Mycobacterium tuberculosis Rv2993c, Protein Rv2993c [I6Y276]

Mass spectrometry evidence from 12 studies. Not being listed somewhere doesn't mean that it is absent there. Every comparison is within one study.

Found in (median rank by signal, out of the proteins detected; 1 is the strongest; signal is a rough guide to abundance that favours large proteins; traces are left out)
• cultured cells	rank 620 of 2000 (11 studies, middle half 520 to 800)

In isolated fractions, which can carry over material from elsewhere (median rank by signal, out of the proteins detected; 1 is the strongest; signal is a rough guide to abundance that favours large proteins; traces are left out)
• cultured cells, culture medium	rank 190 of 780 (1 study)

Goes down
• culture filtrate of Mycobacterium tuberculosis clinical isolate S169 cultures | acid stress pH 4.5 vs pH 6.5 | 1.6x (n=3)